# XP_003131925.1 – thioredoxin domain-containing protein 17 in Sus scrofa

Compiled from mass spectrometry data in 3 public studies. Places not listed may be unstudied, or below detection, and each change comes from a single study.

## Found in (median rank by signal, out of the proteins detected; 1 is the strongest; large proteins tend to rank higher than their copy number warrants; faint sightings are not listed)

- muscle satellite cells | no. 690 of 2700 (1 study)
- heart | no. 940 of 1700 (1 study)
- skeletal muscle | no. 1200 of 2100 (1 study)
- skeletal muscle (thigh) | no. 1200 of 1700 (1 study)